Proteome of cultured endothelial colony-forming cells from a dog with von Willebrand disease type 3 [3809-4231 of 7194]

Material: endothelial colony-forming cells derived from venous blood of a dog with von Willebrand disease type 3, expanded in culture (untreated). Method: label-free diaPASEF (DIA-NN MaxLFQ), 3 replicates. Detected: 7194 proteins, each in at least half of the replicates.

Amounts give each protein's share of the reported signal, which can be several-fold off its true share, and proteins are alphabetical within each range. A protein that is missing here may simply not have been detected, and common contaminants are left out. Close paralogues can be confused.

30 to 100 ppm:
Gene	Protein
A0A8C0M2D1	Antithrombin-III
A0A8C0M902	Spectrin alpha chain, non-erythrocytic 1
A0A8C0N4I4	Tumor protein D52
A0A8C0P2V6	Apoptosis and caspase activation inhibitor
A0A8C0RTU3	FHF complex subunit HOOK-interacting protein C-terminal domain-containing protein
AASDHPPT	L-aminoadipate-semialdehyde dehydrogenase-phosphopantetheinyl transferase
ABCA1	P-type phospholipid transporter
ABCG2	Broad substrate specificity ATP-binding cassette transporter ABCG2
ABR	Active breakpoint cluster region-related protein
ACY1	N-acyl-aliphatic-L-amino acid amidohydrolase
ADGRA2	Adhesion G protein-coupled receptor A2
AIFM2	Ferroptosis suppressor protein 1
ALG12	Mannosyltransferase
ANKRD50	Ankyrin repeat domain containing 50
ARFGEF2	ADP ribosylation factor guanine nucleotide exchange factor 2
ARHGAP27	Rho GTPase activating protein 27
ARHGEF15	Rho guanine nucleotide exchange factor 15
ARL17A	ADP-ribosylation factor
ASH2L	Set1/Ash2 histone methyltransferase complex subunit ASH2
ATE1	Arginyl-tRNA--protein transferase 1
ATF7IP	Activating transcription factor 7 interacting protein
ATP11C	Phospholipid-transporting ATPase
B3GLCT	Beta-1,3-glucosyltransferase
BIRC4	E3 ubiquitin-protein ligase XIAP
BMS1	BMS1 ribosome biosis factor
BPNT2	Golgi-resident adenosine 3',5'-bisphosphate 3'-phosphatase
BYSL	Bystin
C12H6orf89	Chromosome 12 C6orf89 homolog
C18H11orf98	LBH domain containing 1
CCDC97	Coiled-coil domain containing 97
CCNK	Cyclin-K
CCNY	Cyclin-Y-like protein 2
CCPG1	Cell cycle progression 1
CDC23	Cell division cycle protein 23 homolog
CDK17	cyclin-dependent kinase
CEND1	Cell cycle exit and neuronal differentiation 1
CHD1L	Chromodomain-helicase-DNA-binding protein 1-like
CLEC14A	C-type lectin domain family 14 member A
COG7	Conserved oligomeric Golgi complex subunit 7
COL12A1	Collagen alpha-1(XII) chain
COL1A2	Collagen type I alpha 2 chain
COMMD8	COMM domain containing 8
COQ9	Ubiquinone biosynthesis protein
CRBN	Protein cereblon
CRIPT	Cysteine-rich PDZ-binding protein
CRYBG3	Crystallin beta-gamma domain containing 3
CTIF	CBP80/20-dependent translation initiation factor
CUTC	Copper homeostasis protein cutC homolog
CYP4V2	Cytochrome P450 4V2
CYTH3	Cytohesin 3
DCAKD	Dephospho-CoA kinase domain-containing protein
DHODH	Dihydroorotate dehydrogenase (quinone), mitochondrial
DHRS1	Dehydrogenase/reductase 1
DHX35	Probable ATP-dependent RNA helicase DHX35
DIAPH3	Diaphanous related formin 3
DNAJB6	DnaJ heat shock protein family (Hsp40) member B6
DNAJC5	DnaJ homolog subfamily C member 5
DPF2	Double PHD fingers 2
DPM3	Dolichol-phosphate mannosyltransferase subunit 3
EFR3A	Protein EFR3 homolog A
EHBP1L1	EH domain binding protein 1 like 1
EIF2D	Eukaryotic translation initiation factor 2D
ELAC1	Mothers against decapentaplegic homolog
ELK3	ETS transcription factor ELK3
ELP3	Elongator complex protein 3
EMC10	ER membrane protein complex subunit 10
EMC2	ER membrane protein complex subunit 2
EPB41	Protein 4.1
ERRFI1	ERBB receptor feedback inhibitor 1
EXOSC4	GPI-anchor transamidase component GPAA1
EXOSC8	Exosome complex component RRP43
EXOSC9	Exosome complex component RRP45
FADS2	Acyl-CoA 6-desaturase
FAM111B	FAM111 trypsin like peptidase B
FAM162A	Protein FAM162A
FAM177A1	Family with sequence similarity 177 member A1
FARP1	FERM, ARHGEF and pleckstrin domain-containing protein 1
FBXL20	F-box/LRR-repeat protein 20
FBXW8	F-box/WD repeat-containing protein 8
FHIP2B	FHF complex subunit HOOK interacting protein 2B
FHL3	Four and a half LIM domains protein 3
FIBP	FGF1 intracellular binding protein
FLAD1	FAD synthase
FMR1	Fragile X messenger ribonucleoprotein 1
FOXC2	Forkhead box C2
GCC2	GRIP and coiled-coil domain containing 2
GGTA1	N-acetyllactosaminide alpha-1,3-galactosyltransferase
GIGYF1	GRB10 interacting GYF protein 1
GIPC1	GIPC PDZ domain containing family member 1
GLA	Alpha-galactosidase
GNA12	G protein subunit alpha 12
GOLM2	Protein GOLM2
GOPC	Golgi-associated PDZ and coiled-coil motif-containing protein
GPATCH8	G-patch domain containing 8
GRAMD4	GRAM domain-containing protein 4
GRIPAP1	GRIP1 associated protein 1
HDHD2	Haloacid dehalogenase-like hydrolase domain-containing protein 2
HEATR6	HEAT repeat-containing protein 6
HS2ST1	Heparan sulfate 2-O-sulfotransferase 1
HSPA4L	Heat shock 70 kDa protein 4L
IBTK	Inhibitor of Bruton tyrosine kinase
IMP3	U3 small nucleolar ribonucleoprotein protein IMP3
IMPDH	Inosine-5'-monophosphate dehydrogenase
INHCA	Transferrin-like domain-containing protein
ITPKC	Kinase
JUND	Transcription factor JunD
KCTD16	Potassium channel tetramerization domain containing 16
KDM3B	Lysine-specific demethylase
KIAA2013	KIAA2013
KNTC1	Kinetochore associated 1
LANCL2	LanC-like protein 2
LAS1L	LAS1 like ribosome biosis factor
LIG3	DNA ligase
LMBRD2	LMBR1 domain containing 2
LOC119876205	Proteasome maturation protein
LOC475405	KRR1 small subunit processome component
LOC611458	Pregnancy zone protein-like
LSM14B	LSM family member 14B
MAEA	E3 ubiquitin-protein transferase MAEA
MAFF	MAF bZIP transcription factor F
MALSU1	Mitochondrial assembly of ribosomal large subunit protein 1
MARVELD1	MARVEL domain containing 1
MAST3	non-specific serine/threonine protein kinase
MAST4	non-specific serine/threonine protein kinase
MAU2	MAU2 chromatid cohesion factor homolog
MBD2	Methyl-CpG binding domain protein 2
MBOAT7	Leukocyte receptor cluster member 4
MDC1	Mediator of DNA damage checkpoint protein 1
MEAF6	Chromatin modification-related protein MEAF6
MED12	Mediator complex subunit 12
MED29	Mediator of RNA polymerase II transcription subunit 29
MRI1	Methylthioribose-1-phosphate isomerase
MRPL1	Large ribosomal subunit protein uL1m
MRPL19	Large ribosomal subunit protein bL19m
MRPL39	Large ribosomal subunit protein mL39
MRPL43	Large ribosomal subunit protein mL43
MRPL47	Large ribosomal subunit protein uL29m
MRPS15	Small ribosomal subunit protein uS15m
MRRF	Ribosome-recycling factor, mitochondrial
MTHFS	5-formyltetrahydrofolate cyclo-ligase
MTRR	Methionine synthase reductase
NBEAL1	Neurobeachin like 1
NCALD	Neurocalcin-delta
NCEH1	Neutral cholesterol ester hydrolase 1
NDUFC1	NADH dehydrogenase [ubiquinone] 1 subunit C1, mitochondrial
NELFB	Negative elongation factor complex member B
NELFE	Negative elongation factor E
NFYC	Nuclear transcription factor Y subunit gamma
NGLY1	Peptide-N(4)-(N-acetyl-beta-glucosaminyl)asparagine amidase
NMD3	60S ribosomal export protein NMD3
NMT2	Glycylpeptide N-tetradecanoyltransferase
NOB1	RNA-binding protein NOB1
NOL8	Nucleolar protein 8
NOLC1	Nucleolar and coiled-body phosphoprotein 1
NOP16	Nucleolar protein 16
NOSIP	Nitric oxide synthase-interacting protein
NRBF2	Nuclear receptor-binding factor 2
NTN4	Netrin-4
NUP188	Nucleoporin NUP188
ORC4	Origin recognition complex subunit 4
OTUD4	OTU domain-containing protein 4
PARN	Poly(A)-specific ribonuclease PARN
PBRM1	Protein polybromo-1
PCBD2	4a-hydroxytetrahydrobiopterin dehydratase
PCDH17	Protocadherin 17
PCLO	Protein piccolo
PDHX	Dihydrolipoamide acetyltransferase component of pyruvate dehydrogenase complex
PDK1	Protein-serine/threonine kinase
PEX19	Peroxisomal biogenesis factor 19
PGAM5	Serine/threonine-protein phosphatase PGAM5, mitochondrial
PHRF1	PHD and RING finger domain-containing protein 1
PIN4	Peptidyl-prolyl cis-trans isomerase
POGZ	Pogo transposable element with ZNF domain
POLR2J	RNA polymerase II subunit J
POLR3B	DNA-directed RNA polymerase subunit beta
POLRMT	DNA-directed RNA polymerase
PPCS	Phosphopantothenate--cysteine ligase
PPFIA1	PTPRF interacting protein alpha 1
PPOX	Protoporphyrinogen oxidase
PPP1R13B	Protein phosphatase 1 regulatory subunit 13B
PPP1R14B	Protein phosphatase 1 regulatory subunit 14
PPP2R3A	Protein phosphatase 2 regulatory subunit B''alpha
PPP2R5B	Serine/threonine-protein phosphatase 2A 56 kDa regulatory subunit
PRKD1	Serine/threonine-protein kinase
PSMB10	Proteasome subunit beta
PSME4	Proteasome activator complex subunit 4
PSMG3	Proteasome assembly chaperone 3
PSMG4	Proteasome assembly chaperone 4
PTEN	Phosphatidylinositol 3,4,5-trisphosphate 3-phosphatase and dual-specificity protein phosphatase PTEN
PTK7	Inactive tyrosine-protein kinase 7
PTPN9	Tyrosine-protein phosphatase non-receptor type 9
RAB3GAP1	Rab3 GTPase-activating protein catalytic subunit
RABEP1	Rab GTPase-binding effector protein 1
RABGAP1	Rab GTPase-activating protein 1
RANBP10	RAN binding protein 10
RAVER1	Ribonucleoprotein PTB-binding 1
RBM22	Pre-mRNA-splicing factor RBM22
RBM27	RNA-binding protein 27
RBM42	RNA-binding protein 42
RBMS3	RNA binding motif single stranded interacting protein 3
RFC4	Replication factor C subunit 4
RFLNB	Refilin B
RIGI	Antiviral innate immune response receptor RIG-I
RIPK3	Receptor-interacting serine/threonine-protein kinase 3
RPL7L1	Ribosomal protein L7 like 1
RRM2	Ribonucleoside-diphosphate reductase subunit M2
RUSF1	RUS family member 1
SEC22A	Vesicle-trafficking protein SEC22a
SEPTIN4	Septin 4
SGTB	Small glutamine-rich tetratricopeptide repeat-containing protein beta
SH3BGRL	SH3 domain-binding glutamic acid-rich-like protein
SLC12A6	Solute carrier family 12 member 6
SLC30A1	Solute carrier family 30 member 1
SMUG1	Single-strand-selective monofunctional uracil-DNA glycosylase 1
SPG11	SPG11 vesicle trafficking associated, spatacsin
SPG21	Maspardin
SRPK1	SRSF protein kinase 1
STAG1	Cohesin subunit SA
STX5	Syntaxin-5
STXBP2	Syntaxin binding protein 2
SUPT4H1	Transcription elongation factor SPT4
TAB1	TGF-beta-activated kinase 1 and MAP3K7-binding protein 1
TBC1D15	TBC1 domain family member 15
TBC1D9B	TBC1 domain family member 9B
TBL1X	Transducin beta like 1 X-linked
TBL3	Transducin beta-like protein 3
TBRG4	FAST kinase domain-containing protein 4
TDRD3	Tudor domain-containing protein 3
TFIP11	Tuftelin-interacting protein 11
THADA	tRNA (32-2'-O)-methyltransferase regulator THADA
THOC7	THO complex subunit 7
TIMP1	Metalloproteinase inhibitor 1
TMEM11	Transmembrane protein 11
TNFAIP8L1	Tumor necrosis factor alpha-induced protein 8-like protein 1
TOR2A	Torsin
TPRKB	EKC/KEOPS complex subunit TPRKB
TPST2	Protein-tyrosine sulfotransferase
TRAFD1	TRAF-type zinc finger domain-containing protein 1
TRMT1L	tRNA (guanine(27)-N(2))-dimethyltransferase
TRMT5	tRNA (guanine(37)-N1)-methyltransferase
TUSC3	Tumor suppressor candidate 3
UBAP1	Ubiquitin associated protein 1
UPF2	Regulator of nonsense transcripts 2
UTP15	U3 small nucleolar RNA-associated protein 15 homolog
UTP18	U3 small nucleolar RNA-associated protein 18 homolog
VPS36	Vacuolar protein-sorting-associated protein 36
VPS37C	VPS37C subunit of ESCRT-I
VPS53	Vacuolar protein sorting-associated protein 53 homolog
VRK1	Serine/threonine-protein kinase VRK1
VWA8	von Willebrand factor A domain-containing protein 8
WDFY3	WD repeat and FYVE domain-containing protein 3
WDR3	WD repeat-containing protein 3
WDR48	WD repeat-containing protein 48
WDR70	WD repeat-containing protein 70
WIPI1	WD repeat domain phosphoinositide-interacting protein 1
YIPF4	Protein YIPF
ZC3H18	Zinc finger CCCH-type containing 18
ZCCHC24	Zinc finger CCHC-type containing 24
ZFYVE16	Zinc finger FYVE domain-containing protein
ZSWIM8	Zinc finger SWIM-type containing 8

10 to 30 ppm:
Gene	Protein name
A0A8C0PI22	Small ribosomal subunit protein bS6m
A0A8C0Q930	Tubulin-specific chaperone C
A0A8C0TK79	DUF4939 domain-containing protein
AATF	Apoptosis antagonizing transcription factor
ABCC1	Multidrug resistance-associated protein 1
ABHD5	1-acylglycerol-3-phosphate O-acyltransferase ABHD5
ADAMTS7	A disintegrin and metalloproteinase with thrombospondin motifs 7
AJUBA	Ajuba LIM protein
AMDHD2	N-acetylglucosamine-6-phosphate deacetylase
ANLN	Anillin
APOD	Apolipoprotein D
APPL2	DCC-interacting protein 13-beta
ARAP1	Arf-GAP with Rho-GAP domain, ANK repeat and PH domain-containing protein 1
ARHGAP35	Rho GTPase-activating protein 35
ARIH2	E3 ubiquitin-protein ligase ARIH2
ARRB2	Beta-arrestin-2
ATL1	Atlastin-1
ATPAF1	ATP synthase mitochondrial F1 complex assembly factor 1
BCKDK	Protein-serine/threonine kinase
BID	BH3-interacting domain death agonist
BLOC1S2	Biosis of lysosomal organelles complex 1 subunit 2
BNIP3	BCL2 interacting protein 3
BUD31	Protein BUD31 homolog
CCDC50	Coiled-coil domain containing 50
CDC34	E2 ubiquitin-conjugating enzyme
CEP162	Centrosomal protein of 162 kDa
CLCC1	Chloride channel CLIC-like protein 1
CLIC6	Chloride intracellular channel protein
CLPP	ATP-dependent Clp protease proteolytic subunit
CLPTM1L	Lipid scramblase CLPTM1L
CLPX	ATP-dependent clpX-like chaperone, mitochondrial
CNOT8	poly(A)-specific ribonuclease
COA7	Cytochrome c oxidase assembly factor 7
COL5A2	Collagen type V alpha 2 chain
COMMD2	COMM domain containing 2
COQ6	Ubiquinone biosynthesis monooxygenase COQ6, mitochondrial
CRYL1	L-gulonate 3-dehydrogenase
CTDSPL	protein-serine/threonine phosphatase
DCUN1D5	DCN1-like protein
DECR2	Peroxisomal 2,4-dienoyl-CoA reductase [(3E)-enoyl-CoA-producing]
DHRS2	Dehydrogenase/reductase 4
DIS3L2	DIS3-like exonuclease 2
DMXL1	Dmx like 1
DNAJB12	DnaJ heat shock protein family (Hsp40) member B12
DNAJC7	DnaJ homolog subfamily C member 7
DOK1	Docking protein 1
ETV6	Transcription factor ETV6
EXOG	Nuclease EXOG, mitochondrial
EXTL2	Exostosin-like 2
FAM241A	Family with sequence similarity 241 member A
FES	Tyrosine-protein kinase
FLI1	Fli-1 proto-onco, ETS transcription factor
FRG1	Protein FRG1
GLCE	heparosan-N-sulfate-glucuronate 5-epimerase
GLT8D1	Glycosyltransferase 8 domain-containing protein 1
GMPR	GMP reductase
GOLGA7	Golgin subfamily A member 7
GPAT3	Glycerol-3-phosphate acyltransferase 3
GRK2	G protein-coupled receptor kinase
GSK3A	[tau protein] kinase
HACD3	Very-long-chain (3R)-3-hydroxyacyl-CoA dehydratase
HBS1L	HBS1-like protein
HGSNAT	Heparan-alpha-glucosaminide N-acetyltransferase
HYCC1	Hyccin PI4KA lipid kinase complex subunit 1
IVNS1ABP	Influenza virus NS1A binding protein
KDM5C	Lysine-specific demethylase 5C
KIFBP	KIF-binding protein
KLHL3	Kelch-like protein 3
LARS2	leucine--tRNA ligase
LIPE	Hormone-sensitive lipase
LOC119865722	YTH domain-containing family protein
LOC119865824	Protein SDA1
LOC119867740	Tripartite motif-containing protein 26
LOC480667	alpha-1,2-Mannosidase
MCAM	Cell surface glycoprotein MUC18
MED1	Mediator of RNA polymerase II transcription subunit 1
MGAT1	Alpha-1,3-mannosyl-glycoprotein 2-beta-N-acetylglucosaminyltransferase
MIB1	E3 ubiquitin-protein ligase MIB1
MICAL3	F-actin monooxygenase
MICU2	Calcium uptake protein 2, mitochondrial
MPI	Mannose-6-phosphate isomerase
MRPL23	Large ribosomal subunit protein uL23m
MRPS17	Small ribosomal subunit protein uS17m
MRPS18A	Large ribosomal subunit protein mL66
MRPS31	Small ribosomal subunit protein mS31
MRPS33	Small ribosomal subunit protein mS33
MRPS5	Small ribosomal subunit protein uS5m
MRPS9	Small ribosomal subunit protein uS9m
MRTFB	Myocardin related transcription factor B
MZT2B	Mitotic spindle organizing protein 2B
NAA35	N-alpha-acetyltransferase 35, NatC auxiliary subunit
NACC1	Nucleus accumbens associated 1
NDUFAF1	Complex I intermediate-associated protein 30, mitochondrial
NDUFAF5	Arginine-hydroxylase NDUFAF5, mitochondrial
NFIC	Nuclear factor 1
NLRX1	NLR family member X1
NMNAT1	Nicotinamide-nucleotide adenylyltransferase
NR2F2	Nuclear receptor subfamily 2 group F member 2
NUDT19	Acyl-coenzyme A diphosphatase NUDT19
OCRL	Inositol polyphosphate 5-phosphatase OCRL
OSBPL8	Oxysterol-binding protein
PAK4	non-specific serine/threonine protein kinase
PDE6D	Phosphodiesterase 6D
PDK3	Protein-serine/threonine kinase
PEAR1	Platelet endothelial aggregation receptor 1
PEX13	Peroxisomal membrane protein PEX13
PGS1	CDP-diacylglycerol--glycerol-3-phosphate 3-phosphatidyltransferase
PIP4K2B	1-phosphatidylinositol-5-phosphate 4-kinase
PLCB1	1-phosphatidylinositol 4,5-bisphosphate phosphodiesterase
POFUT2	GDP-fucose protein O-fucosyltransferase 2
POLDIP2	Polymerase delta-interacting protein 2
POLR2L	DNA-directed RNA polymerases I, II, and III subunit RPABC5
POU2F1	POU domain protein
PQBP1	Polyglutamine-binding protein 1
PRR12	Proline rich 12
RALGAPA1	Ral GTPase activating protein catalytic subunit alpha 1
RASA3	Ras GTPase-activating protein 3
RBMS2	RNA binding motif single stranded interacting protein 2
RCE1	CAAX prenyl protease 2
RICTOR	RPTOR independent companion of MTOR complex 2
RILPL2	RILP-like protein 2
RMND1	Required for meiotic nuclear division 1 homolog
RND3	Rho-related GTP-binding protein RhoE
RNLS	Renalase, FAD dependent amine oxidase
RPA2	Replication protein A 32 kDa subunit
RRAS2	RAS related 2
RUFY1	RUN and FYVE domain-containing protein 1
RXRB	Retinoid X receptor beta
SCARB1	Scavenger receptor class B member 1
SDHD	Succinate dehydrogenase [ubiquinone] cytochrome b small subunit
SELENON	Selenoprotein N
SH3BGRL2	SH3 domain binding glutamate rich protein like 2
SMARCC1	SWI/SNF related BAF chromatin remodeling complex subunit C1
SMYD3	Histone-lysine N-methyltransferase SMYD3
SMYD5	Protein-lysine N-trimethyltransferase SMYD5
SNRNP27	U4/U6.U5 small nuclear ribonucleoprotein 27 kDa protein
SNX8	Sorting nexin 8
SOAT1	O-acyltransferase
SP1	Sp1 transcription factor
SPPL2B	Signal peptide peptidase-like 2B
SSNA1	SS nuclear autoantigen 1
TARS2	Threonine--tRNA ligase, mitochondrial
TCEAL4	Transcription elongation factor A like 4
TIMM10B	Mitochondrial import inner membrane translocase subunit
TIMM22	Mitochondrial import inner membrane translocase subunit TIM22
TNIP1	TNFAIP3-interacting protein 1
TOMM7	Mitochondrial import receptor subunit TOM7 homolog
TP53BP1	TP53-binding protein 1
TRAPPC6B	Trafficking protein particle complex subunit 6B
TRIM32	E3 ubiquitin-protein ligase TRIM32
TTC7A	Tetratricopeptide repeat protein 7A
UBAC2	Ubiquitin-associated domain-containing protein 2
URM1	Ubiquitin-related modifier 1
VARS2	Valine--tRNA ligase, mitochondrial
VKORC1L1	vitamin-K-epoxide reductase (warfarin-sensitive)
WDR13	WD repeat-containing protein 13
WDR54	WD repeat domain 54
WLS	Wnt ligand secretion mediator
WTAP	Pre-mRNA-splicing regulator WTAP
XPO4	Exportin-4
ZFPL1	Zinc finger protein-like 1
ZNF22	Zinc finger protein 22
ZYG11B	Zyg-11 family member B, cell cycle regulator